**Phosphonoacetaldehyde**

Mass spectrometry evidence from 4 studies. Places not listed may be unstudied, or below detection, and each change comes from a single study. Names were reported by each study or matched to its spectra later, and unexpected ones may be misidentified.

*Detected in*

  A549 cells (Homo sapiens); 1 study
  blood serum (Mus musculus); 1 study
  CD8+ T cells (Mus musculus); 1 study
  cultured cells (Trypanosoma brucei brucei); 1 study

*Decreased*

  doxycycline (endogenous NRF2 knockdown, full-length NRF2 rescue) vs no doxycycline — human A549 lung cancer cells with doxycycline-inducible NRF2 shRNA and shRNA-resistant full-length NRF2 — 1.6-fold (n=4)
  G6pd knockout vs G6pd control — activated splenic naive CD8+ T cells from male C57BL/6J mice, cultured with anti-CD3, anti-CD28 and IL-2 for 24 h — 9.9-fold (n=3)